Sus scrofa ADSS1 (Adenylosuccinate synthetase isozyme 1)

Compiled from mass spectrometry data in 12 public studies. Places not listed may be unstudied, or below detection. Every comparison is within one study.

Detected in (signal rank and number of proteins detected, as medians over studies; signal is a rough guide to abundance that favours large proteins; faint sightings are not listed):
* skeletal muscle: #150 of 1400 (3 studies, 130 to 380)
* longissimus dorsi muscle: #360 of 5100 (1 study)
* skeletal muscle: #290 of 780 (1 study)
* caudate nucleus: #820 of 5100 (1 study)
* heart left ventricle: #780 of 3500 (1 study)
* fermented sausage (Sus scrofa with Lactococcus lactis): #620 of 1900 (1 study)
* cerebral cortex: #1100 of 4600 (1 study)
* heart: #930 of 2400 (1 study)
* breast: #1500 of 2200 (1 study)
* lung: #3200 of 6100 (1 study)
* pancreas: #4200 of 6900 (1 study)

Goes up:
* 6 months vs 0 months old, large-body Lijiang pigs, in longissimus dorsi muscle of large-body Lijiang pigs: 7.1x (n=3)
* 6 months vs 0 months old, small-body Lijiang pigs, in longissimus dorsi muscle of small-body Lijiang pigs: 4x (n=3)

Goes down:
* DMD exon 52 deletion vs wild type, younger than 1 week, in skeletal muscle of domestic pigs: 3.5x (n=4)
* Duchenne muscular dystrophy model (DMD exon 52 deletion) vs wild type, in skeletal muscle (tibialis cranialis) of 3.5-month-old pigs: 1.6x (n=3)